Activator of basal transcription 1 (CELE_F57B10.8), Caenorhabditis elegans

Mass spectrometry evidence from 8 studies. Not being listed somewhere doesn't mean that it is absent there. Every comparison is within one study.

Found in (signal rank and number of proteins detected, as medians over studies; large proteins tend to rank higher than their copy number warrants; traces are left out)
  gonad	no. 1600 of 2500 (1 study)
  whole animal	no. 3400 of 5500 (2 studies, 3300 to 3400)
  young adult	no. 3300 of 5400 (1 study)
  whole body	no. 3300 of 5100 (3 studies, 2200 to 3400)

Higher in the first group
  ncl-1 RNAi vs control RNAi at adult day 2, in whole adult Caenorhabditis elegans worms fed E. coli HT115: 1.9× (n=5)
  ncl-1 RNAi vs control RNAi at adult day 6, in whole adult Caenorhabditis elegans worms fed E. coli HT115: 2.2× (n=5)
  ncl-1 RNAi vs control RNAi at adult day 12, in whole adult Caenorhabditis elegans worms fed E. coli HT115: 4.4× (n=5)

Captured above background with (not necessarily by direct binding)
  DAF-16::TurboID pull-down in daf-2(e1370) vs control line pull-down, in streptavidin pull-downs of biotinylated proteins from whole Caenorhabditis elegans animals: quantified only in DAF-16 daf-2 (n=3)

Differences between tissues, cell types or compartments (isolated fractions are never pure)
  gonad vs intestine, tissue pooled from five worms, in Caenorhabditis elegans: 13× higher (n=4)